# Aminotran_1_2 domain-containing protein (A0A0D3A5M6) in Brassica oleracea

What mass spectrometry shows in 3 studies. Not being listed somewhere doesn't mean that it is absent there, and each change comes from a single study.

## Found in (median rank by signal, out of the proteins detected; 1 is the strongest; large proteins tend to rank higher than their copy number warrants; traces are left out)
leaf: rank 210 of 5200 (1 study)

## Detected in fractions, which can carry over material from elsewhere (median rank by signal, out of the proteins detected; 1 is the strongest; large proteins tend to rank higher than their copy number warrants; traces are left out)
oral secretion, regurgitant (Pieris brassicae with Brassica oleracea): rank 40 of 480 (1 study)
apoplast, extracellular vesicles: rank 82 of 890 (1 study)